== NP_001165839.1 – cysteine and glycine-rich protein 3 in Sus scrofa ==

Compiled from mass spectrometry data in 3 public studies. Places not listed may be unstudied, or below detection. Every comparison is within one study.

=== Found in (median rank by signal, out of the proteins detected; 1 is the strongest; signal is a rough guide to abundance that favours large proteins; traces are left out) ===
* heart | #84 of 1300 (2 studies, 77 to 92)
* skeletal muscle (thigh) | #130 of 1700 (1 study)
* skeletal muscle (upper arm) | #120 of 1600 (1 study)
* skeletal muscle | #130 of 1800 (2 studies, 110 to 160)
* triceps brachii muscle | #260 of 950 (1 study)
* biceps femoris muscle | #360 of 910 (1 study)

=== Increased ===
* satellite cells isolated from skeletal muscle of 3-day-old pigs and expanded in culture; differentiated vs proliferating, DMD: 4.7x (n=4)